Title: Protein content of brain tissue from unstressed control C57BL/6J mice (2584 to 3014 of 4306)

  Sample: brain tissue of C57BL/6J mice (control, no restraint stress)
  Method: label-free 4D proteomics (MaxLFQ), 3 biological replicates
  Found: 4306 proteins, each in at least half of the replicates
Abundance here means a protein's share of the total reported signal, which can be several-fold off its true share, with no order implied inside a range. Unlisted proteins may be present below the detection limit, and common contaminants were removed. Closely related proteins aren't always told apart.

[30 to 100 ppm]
Gene name	Protein
Abcb1a	ATP-dependent translocase ABCB1
Abhd17b	Alpha/beta hydrolase domain-containing protein 17B
Acbd3	Golgi resident protein GCP60
Acot2	Acyl-coenzyme A thioesterase 2, mitochondrial
Acox1	Peroxisomal acyl-coenzyme A oxidase 1
Acy1	Aminoacylase-1
Adgrl1	Adhesion G protein-coupled receptor L1
Adgrl3	Adhesion G protein-coupled receptor L3
Adi1	Acireductone dioxygenase
Aftph	Aftiphilin
Agap1	Arf-GAP with GTPase, ANK repeat and PH domain-containing protein 1
Ago1	Protein argonaute-1
Akr1b8	Aldose reductase-related protein 2
Aldh18a1	Delta-1-pyrroline-5-carboxylate synthase
Alg5	Dolichyl-phosphate beta-glucosyltransferase
Ampd3	AMP deaminase 3
Ankrd13a	Ankyrin repeat domain-containing protein 13A
Anks1a	Ankyrin repeat and SAM domain-containing protein 1A
Aplp2	Amyloid beta precursor like protein 2
Arf4	ADP-ribosylation factor 4
Arfgef1	Brefeldin A-inhibited guanine nucleotide-exchange protein 1
Arhgef17	Rho guanine nucleotide exchange factor 17
Arhgef28	Rho guanine nucleotide exchange factor 28
Arl8b	ADP-ribosylation factor-like protein 8B
Armc8	Armadillo repeat-containing protein 8
Arxes1/Arxes2	Adipocyte-related X-chromosome expressed sequence 1
Ate1	Arginyl-tRNA--protein transferase 1
Atg16l1	Autophagy-related protein 16-1
Atg2b	Autophagy-related protein 2 homolog B
Atp4a	Potassium-transporting ATPase alpha chain 1
B2m	Beta-2-microglobulin
Bckdha	2-oxoisovalerate dehydrogenase subunit alpha, mitochondrial
Bclaf1	Bcl-2-associated transcription factor 1
Brcc3	Lys-63-specific deubiquitinase BRCC36
Brd3	Bromodomain-containing protein 3
C4b	Complement C4-B
Cacnb1	Voltage-dependent L-type calcium channel subunit beta-1
Cacnb3	Voltage-dependent L-type calcium channel subunit beta-3
Cacybp	Calcyclin-binding protein
Cadps2	Calcium-dependent secretion activator 2
Carhsp1	Calcium-regulated heat stable protein 1
Cars2	Probable cysteine--tRNA ligase, mitochondrial
Cbl	E3 ubiquitin-protein ligase CBL
Cbx1	Chromobox protein homolog 1
Ccdc47	PAT complex subunit CCDC47
Ccdc85a	Coiled-coil domain-containing protein 85A
Ccm2	Cerebral cavernous malformations protein 2 homolog
Ccny	Cyclin-Y
Ccz1	Vacuolar fusion protein CCZ1 homolog
Cd34	Hematopoietic progenitor cell antigen CD34
Cd47	Leukocyte surface antigen CD47
Cdk17	Cyclin-dependent kinase 17
Cep170b	Centrosomal protein of 170 kDa protein B
Cfb	Complement factor B
Champ1	Chromosome alignment-maintaining phosphoprotein 1
Chchd2	Coiled-coil-helix-coiled-coil-helix domain-containing protein 2
Chid1	Chitinase domain-containing protein 1
Clpb	Mitochondrial disaggregase
Clstn3	Calsyntenin-3
Cluh	Clustered mitochondria protein homolog
Cmtr1	Cap-specific mRNA (nucleoside-2'-O-)-methyltransferase 1
Cnbp	CCHC-type zinc finger nucleic acid binding protein
Cnpy4	Protein canopy homolog 4
Cnst	Consortin
Cntn4	Contactin-4
Coa7	Cytochrome c oxidase assembly factor 7
Col6a1	Collagen alpha-1(VI) chain
Coq7	NADPH-dependent 3-demethoxyubiquinone 3-hydroxylase, mitochondrial
Coq9	Ubiquinone biosynthesis protein COQ9, mitochondrial
Cpne2	Copine-2
Cpt2	Carnitine O-palmitoyltransferase 2, mitochondrial
Crhbp	Corticotropin-releasing factor-binding protein
Crot	Peroxisomal carnitine O-octanoyltransferase
Csnk1g1	Casein kinase I isoform gamma-1
Ctsa	Lysosomal protective protein
Cuta	Protein CutA
Cyp2d11	Cytochrome P450 2D11
Cyp51a1	Lanosterol 14-alpha demethylase
Cyrib	CYFIP-related Rac1 interactor B
Dag1	Dystroglycan 1
Dap3	Small ribosomal subunit protein mS29
Dcakd	Dephospho-CoA kinase domain-containing protein
Dennd10	DENN domain-containing protein 10
Dennd1a	DENN domain-containing protein 1A
Dgki	Diacylglycerol kinase iota
Dhx57	Putative ATP-dependent RNA helicase DHX57
Dip2a	Disco-interacting protein 2 homolog A
Diras2	GTP-binding protein Di-Ras2
Dmd	Dystrophin
Dmwd	Dystrophia myotonica WD repeat-containing protein
Dmxl1	DmX-like protein 1
Dnajb2	DnaJ homolog subfamily B member 2
Dnajc8	DnaJ homolog subfamily C member 8
Dock10	Dedicator of cytokinesis protein 10
Drg1	Developmentally-regulated GTP-binding protein 1
Dstyk	Dual serine/threonine and tyrosine protein kinase
Edf1	Endothelial differentiation-related factor 1
Eefsec	Selenocysteine-specific elongation factor
Efr3a	Protein EFR3 homolog A
Ehbp1	EH domain-binding protein 1
Eif2a	Eukaryotic translation initiation factor 2A
Eif2b2	Translation initiation factor eIF2B subunit beta
Eif2s2	Eukaryotic translation initiation factor 2 subunit 2
Eif3d	Eukaryotic translation initiation factor 3 subunit D
Eif4g3	Eukaryotic translation initiation factor 4 gamma 3
Elavl4	ELAV-like protein 4
Elp4	Elongator complex protein 4
Eml1	Echinoderm microtubule-associated protein-like 1
Eml4	Echinoderm microtubule-associated protein-like 4
Eml6	Echinoderm microtubule-associated protein-like 6
Eno3	Beta-enolase
Epdr1	Mammalian ependymin-related protein 1
Epg5	Ectopic P granules protein 5 homolog
Epn2	Epsin-2
Eps15	Epidermal growth factor receptor substrate 15
Ergic1	Endoplasmic reticulum-Golgi intermediate compartment protein 1
Exoc3	Exocyst complex component 3
Exoc6	Exocyst complex component 6
F2	Prothrombin
F8a1	40-kDa huntingtin-associated protein
Fads2	Acyl-CoA 6-desaturase
Fahd1	Oxaloacetate tautomerase FAHD1, mitochondrial
Fam107a	Actin-associated protein FAM107A
FAM120A	Constitutive coactivator of PPAR-gamma-like protein 1
Fam120b	Constitutive coactivator of peroxisome proliferator-activated receptor gamma
Fam120c	Constitutive coactivator of PPAR-gamma-like protein 2
Fam169a	Soluble lamin-associated protein of 75 kDa
Fam241b	Protein FAM241B
Fbxo6	F-box only protein 6
Fcsk	L-fucose kinase
Fdxr	NADPH:adrenodoxin oxidoreductase, mitochondrial
Fermt3	Fermitin family homolog 3
Fhl2	Four and a half LIM domains protein 2
Flad1	FAD synthase
Fmnl1	Formin-like protein 1
Fmnl2	Formin-like protein 2
Fn1	Fibronectin
Fnbp1	Formin-binding protein 1
Folh1	Glutamate carboxypeptidase 2
Gaa	Lysosomal alpha-glucosidase
Gabbr1	Gamma-aminobutyric acid type B receptor subunit 1
Gale	UDP-glucose 4-epimerase
Galk1	Galactokinase
Galk2	N-acetylgalactosamine kinase
Galnt17	Polypeptide N-acetylgalactosaminyltransferase 17
Gamt	Guanidinoacetate N-methyltransferase
Gatd1	Glutamine amidotransferase-like class 1 domain-containing protein 1
Gfm1	Elongation factor G, mitochondrial
Gfpt1	Glutamine--fructose-6-phosphate aminotransferase [isomerizing] 1
Ggps1	Geranylgeranyl pyrophosphate synthase
Gjb6	Gap junction beta-6 protein
Glmn	Glomulin
Gmfb	Glia maturation factor beta
Gopc	Golgi-associated PDZ and coiled-coil motif-containing protein
Gosr2	Golgi SNAP receptor complex member 2
Gpaa1	GPI-anchor transamidase component GPAA1
Grcc10	Protein C10
Grk6	G protein-coupled receptor kinase 6
Grm1	Metabotropic glutamate receptor 1
Gstt1	Glutathione S-transferase theta-1
Gstz1	Maleylacetoacetate isomerase
Gys1	Glycogen [starch] synthase, muscle
Hdac6	Protein deacetylase HDAC6
Hecw2	E3 ubiquitin-protein ligase HECW2
Hepacam	Hepatic and glial cell adhesion molecule
Herc4	Probable E3 ubiquitin-protein ligase HERC4
Hscb	Iron-sulfur cluster co-chaperone protein HscB
Hsd17b11	Estradiol 17-beta-dehydrogenase 11
Hspa12b	Heat shock 70 kDa protein 12B
Htra1	Serine protease HTRA1
Iba57	Iron-sulfur cluster assembly factor IBA57, mitochondrial
Igbp1	Immunoglobulin-binding protein 1
Igf2r	Cation-independent mannose-6-phosphate receptor
Il1rapl1	Interleukin-1 receptor accessory protein-like 1
Ilf2	Interleukin enhancer-binding factor 2
Ilk	Scaffold protein ILK
Impact	Protein IMPACT
Inpp1	Inositol polyphosphate 1-phosphatase
Ip6k1	Inositol hexakisphosphate kinase 1
Ipo11	Importin-11
Ipo9	Importin-9
Irf2bp2	Interferon regulatory factor 2-binding protein 2
Iscu	Iron-sulfur cluster assembly enzyme ISCU
Isoc1	Isochorismatase domain-containing protein 1
Itga6	Integrin alpha-6
Itsn2	Intersectin-2
Katnb1	Katanin p80 WD40 repeat-containing subunit B1
Kcna4	Potassium voltage-gated channel subfamily A member 4
Kifbp	KIF-binding protein
Klhl22	Kelch-like protein 22
Lama1	Laminin subunit alpha-1
Lama5	Laminin subunit alpha-5
Lamc1	Laminin subunit gamma-1
Lgmn	Legumain
Limk1	LIM domain kinase 1
Lmcd1	LIM and cysteine-rich domains protein 1
Lnpep	Leucyl-cystinyl aminopeptidase
Lrfn2	Leucine-rich repeat and fibronectin type-III domain-containing protein 2
Lrp1b	Low-density lipoprotein receptor-related protein 1B
Lrrc8c	Volume-regulated anion channel subunit LRRC8C
Lrrc8d	Volume-regulated anion channel subunit LRRC8D
Lrrtm4	Leucine-rich repeat transmembrane neuronal protein 4
Lsm2	U6 snRNA-associated Sm-like protein LSm2
Luc7l	Putative RNA-binding protein Luc7-like 1
Luzp1	Leucine zipper protein 1
Lynx1	Ly-6/neurotoxin-like protein 1
Lyrm4	LYR motif-containing protein 4
Map3k10	Mitogen-activated protein kinase kinase kinase 10
Map6d1	MAP6 domain-containing protein 1
Map7	Ensconsin
Marchf5	E3 ubiquitin-protein ligase MARCHF5
Mast4	Microtubule-associated serine/threonine-protein kinase 4
Mcrip1	Mapk-regulated corepressor-interacting protein 1
Mecr	Enoyl-[acyl-carrier-protein] reductase, mitochondrial
Mical1	[F-actin]-monooxygenase MICAL1
Mical3	[F-actin]-monooxygenase MICAL3
Micu1	Calcium uptake protein 1, mitochondrial
Mmab	Corrinoid adenosyltransferase MMAB
Mocs3	Adenylyltransferase and sulfurtransferase MOCS3
Mon1b	Vacuolar fusion protein MON1 homolog B
Mpi	Mannose-6-phosphate isomerase
Mpp1	55 kDa erythrocyte membrane protein
Mrpl15	Large ribosomal subunit protein uL15m
Mrpl28	Large ribosomal subunit protein bL28m
Mrpl49	Large ribosomal subunit protein mL49
Mrpl9	Large ribosomal subunit protein bL9m
Mrps9	Small ribosomal subunit protein uS9m
Msrb2	Methionine-R-sulfoxide reductase B2, mitochondrial
Mtm1	Myotubularin
Mtmr9	Myotubularin-related protein 9
Mtnd5	NADH-ubiquinone oxidoreductase chain 5
Mtr	Methionine synthase
Mtss2	Protein MTSS 2
Mybbp1a	Myb-binding protein 1A
Naga	Alpha-N-acetylgalactosaminidase
Ncoa7	Nuclear receptor coactivator 7
Ndufb6	NADH dehydrogenase [ubiquinone] 1 beta subcomplex subunit 6
Neurod2	Neurogenic differentiation factor 2
Nherf2	Na(+)/H(+) exchange regulatory cofactor NHE-RF2
Nid1	Nidogen-1
Nit1	Deaminated glutathione amidase
Nlgn1	Neuroligin-1
Nlrx1	NLR family member X1
Nop58	Nucleolar protein 58
Npc2	NPC intracellular cholesterol transporter 2
Npepl1	Probable aminopeptidase NPEPL1
Nrbp2	Nuclear receptor-binding protein 2
Nrdc	Nardilysin
Nrn1	Neuritin
Nsmf	NMDA receptor synaptonuclear signaling and neuronal migration factor
Nudcd3	NudC domain-containing protein 3
Nup107	Nuclear pore complex protein Nup107
Nup133	Nuclear pore complex protein Nup133
Nup155	Nuclear pore complex protein Nup155
Nup54	Nuclear pore complex protein Nup54
Ogfr	Opioid growth factor receptor
Os9	Protein OS-9
Oscp1	Protein OSCP1
Oxsr1	Serine/threonine-protein kinase OSR1
P33monox	Putative monooxygenase p33MONOX
Pafah1b3	Platelet-activating factor acetylhydrolase IB subunit alpha1
Pals1	Protein PALS1
Pcsk2	Neuroendocrine convertase 2
Pcyox1l	Prenylcysteine oxidase 1-like
Pdlim1	PDZ and LIM domain protein 1
Pef1	Peflin
Pex5	Peroxisomal targeting signal 1 receptor
Pgk2	Phosphoglycerate kinase 2
Pgm2	Phosphopentomutase
Phospho1	Phosphoethanolamine/phosphocholine phosphatase
Pi4kb	Phosphatidylinositol 4-kinase beta
Pik3c3	Phosphatidylinositol 3-kinase catalytic subunit type 3
Pik3r4	Phosphoinositide 3-kinase regulatory subunit 4
Pin1	Peptidyl-prolyl cis-trans isomerase NIMA-interacting 1
Pkp2	Plakophilin-2
Plg	Plasminogen
Plin3	Perilipin-3
Plppr3	Phospholipid phosphatase-related protein type 3
Plxnb2	Plexin-B2
Pmm2	Phosphomannomutase 2
Pou3f3	POU domain, class 3, transcription factor 3
Ppil1	Peptidyl-prolyl cis-trans isomerase-like 1
Ppp1r1b	Protein phosphatase 1 regulatory subunit 1B
Praf2	PRA1 family protein 2
Prkaca	cAMP-dependent protein kinase catalytic subunit alpha
Prmt3	Protein arginine N-methyltransferase 3
Prox1	Prospero homeobox protein 1
Prpf39	Pre-mRNA-processing factor 39
Prpf4	U4/U6 small nuclear ribonucleoprotein Prp4
Prpf6	Pre-mRNA-processing factor 6
Prrt3	Proline-rich transmembrane protein 3
Prune2	Protein prune homolog 2
Psap	Prosaposin
Psd	PH and SEC7 domain-containing protein 1
Psmb7	Proteasome subunit beta type-7
Pten	Phosphatidylinositol 3,4,5-trisphosphate 3-phosphatase and dual-specificity protein phosphatase PTEN
Ptges2	Prostaglandin E synthase 2
Ptk2	Focal adhesion kinase 1
Ptp4a1	Protein tyrosine phosphatase type IVA 1
Ptpn23	Tyrosine-protein phosphatase non-receptor type 23
Ptpre	Receptor-type tyrosine-protein phosphatase epsilon
Ptprj	Receptor-type tyrosine-protein phosphatase eta
Ptpru	Receptor-type tyrosine-protein phosphatase U
Ptrh2	Peptidyl-tRNA hydrolase 2, mitochondrial
Pum1	Pumilio homolog 1
Purg	Purine-rich element-binding protein gamma
Rab1a	Ras-related protein Rab-1A
Rab33b	Ras-related protein Rab-33B
Rab4a	Ras-related protein Rab-4A
Rab4b	Ras-related protein Rab-4B
Rab5b	Ras-related protein Rab-5B
Ralgapa1	Ral GTPase-activating protein subunit alpha-1
Ranbp2	E3 SUMO-protein ligase RanBP2
Rap1gap2	Rap1 GTPase-activating protein 2
Rasa3	Ras GTPase-activating protein 3
Rasgrf2	Ras-specific guanine nucleotide-releasing factor 2
Rasgrp1	RAS guanyl-releasing protein 1
Rbbp5	Retinoblastoma-binding protein 5
Rbm39	RNA-binding protein 39
Rcc1	Regulator of chromosome condensation
Reps1	RalBP1-associated Eps domain-containing protein 1
Rimoc1	RAB7A-interacting MON1-CCZ1 complex subunit 1
Rin1	Ras and Rab interactor 1
Riox1	Ribosomal oxygenase 1
Rmdn3	Regulator of microtubule dynamics protein 3
Rnf11	RING finger protein 11
Rnf123	E3 ubiquitin-protein ligase RNF123
Robo2	Roundabout homolog 2
Rpl26	Large ribosomal subunit protein uL24
Rpl7	Large ribosomal subunit protein uL30
Rplp0	Large ribosomal subunit protein uL10
Rprd1b	Regulation of nuclear pre-mRNA domain-containing protein 1B
Rps6ka3	Ribosomal protein S6 kinase alpha-3
Sacs	Sacsin
Sarm1	NAD(+) hydrolase SARM1
Sccpdh	Saccharopine dehydrogenase-like oxidoreductase
Scfd2	Sec1 family domain-containing protein 2
Sco1	Protein SCO1 homolog, mitochondrial
Scyl2	SCY1-like protein 2
Selenot	Thioredoxin reductase-like selenoprotein T
Sema4a	Semaphorin-4A
Serpine2	Glia-derived nexin
Setd7	Histone-lysine N-methyltransferase SETD7
Sf3a3	Splicing factor 3A subunit 3
Sh3kbp1	SH3 domain-containing kinase-binding protein 1
Shmt2	Serine hydroxymethyltransferase, mitochondrial
Sidt1	SID1 transmembrane family member 1
Sipa1l2	Signal-induced proliferation-associated 1-like protein 2
Sirt3	NAD-dependent protein deacetylase sirtuin-3
Slc17a6	Vesicular glutamate transporter 2
Slc25a10	Mitochondrial dicarboxylate carrier
Slc25a14	Brain mitochondrial carrier protein 1
Slc25a36	Solute carrier family 25 member 36
Slc30a9	Proton-coupled zinc antiporter SLC30A9, mitochondrial
Slc33a1	Acetyl-coenzyme A transporter 1
Slc44a1	Choline transporter-like protein 1
Smad2/Smad3	Mothers against decapentaplegic homolog 2
Smap2	Stromal membrane-associated protein 2
Smarca4	SWI/SNF-related matrix-associated actin-dependent regulator of chromatin subfamily A member 4
Smarca5	SWI/SNF-related matrix-associated actin-dependent regulator of chromatin subfamily A member 5
Smarcal1	SWI/SNF-related matrix-associated actin-dependent regulator of chromatin subfamily A-like protein 1
Smcr8	Guanine nucleotide exchange protein SMCR8
Smg9	Nonsense-mediated mRNA decay factor SMG9
Smpd1	Sphingomyelin phosphodiesterase
Smpd2	Sphingomyelin phosphodiesterase 2
Snrk	SNF-related serine/threonine-protein kinase
Sntb1	Beta-1-syntrophin
Snx17	Sorting nexin-17
Snx32	Sorting nexin-32
Snx9	Sorting nexin-9
Sorcs2	VPS10 domain-containing receptor SorCS2
Sparc	SPARC
Spart	Spartin
Specc1	Cytospin-B
Spon1	Spondin-1
Sqstm1	Sequestosome-1
Srp68	Signal recognition particle subunit SRP68
Stard7	StAR-related lipid transfer protein 7, mitochondrial
Stat3	Signal transducer and activator of transcription 3
Stmn1	Stathmin
Stt3b	Dolichyl-diphosphooligosaccharide--protein glycosyltransferase subunit STT3B
Suclg2	Succinate--CoA ligase [GDP-forming] subunit beta, mitochondrial
Sumo2	Small ubiquitin-related modifier 2
Syt13	Synaptotagmin-13
Tbc1d10b	TBC1 domain family member 10B
Tbcd	Tubulin-specific chaperone D
Tbk1	Serine/threonine-protein kinase TBK1
Tenm2	Teneurin-2
Tex2	Testis-expressed protein 2
Thnsl1	Threonine synthase-like 1
Tial1	Nucleolysin TIAR
Tiam2	Rho guanine nucleotide exchange factor TIAM2
Tinagl1	Tubulointerstitial nephritis antigen-like
Tkfc	Triokinase/FMN cyclase
Tmem121b	Transmembrane protein 121B
Tmem126b	Complex I assembly factor TMEM126B, mitochondrial
Tmem178a	Transmembrane protein 178A
Tmx1	Thioredoxin-related transmembrane protein 1
Tns1	Tensin-1
Tollip	Toll-interacting protein
Tprg1l	Tumor protein p63-regulated gene 1-like protein
Tra2b	Transformer-2 protein homolog beta
Trappc10	Trafficking protein particle complex subunit 10
Trhde	Thyrotropin-releasing hormone-degrading ectoenzyme
Trnt1	CCA tRNA nucleotidyltransferase 1, mitochondrial
Tsc2	Tuberin
Ttc38	Tetratricopeptide repeat protein 38
Ubap2l	Ubiquitin-associated protein 2-like
Ube2f	NEDD8-conjugating enzyme UBE2F
Ube2z	Ubiquitin-conjugating enzyme E2 Z
Ube4b	Ubiquitin conjugation factor E4 B
Ubr3	E3 ubiquitin-protein ligase UBR3
Ubxn1	UBX domain-containing protein 1
Uchl5	Ubiquitin carboxyl-terminal hydrolase isozyme L5
Uck1	Uridine-cytidine kinase 1
Ufd1	Ubiquitin recognition factor in ER-associated degradation protein 1
Uggt1	UDP-glucose:glycoprotein glucosyltransferase 1
Usp39	Ubiquitin carboxyl-terminal hydrolase 39
Usp46	Ubiquitin carboxyl-terminal hydrolase 46
Vac14	Protein VAC14 homolog
Vcam1	Vascular cell adhesion protein 1
Vps16	Vacuolar protein sorting-associated protein 16 homolog
Vps26a	Vacuolar protein sorting-associated protein 26A
Vps4a	Vacuolar protein sorting-associated protein 4A
Vps53	Vacuolar protein sorting-associated protein 53 homolog
Wdr81	WD repeat-containing protein 81
Xpo5	Exportin-5
Yars2	Tyrosine--tRNA ligase, mitochondrial
Zbtb18	Zinc finger and BTB domain-containing protein 18
Zfyve1	Zinc finger FYVE domain-containing protein 1
Znf326	DBIRD complex subunit ZNF326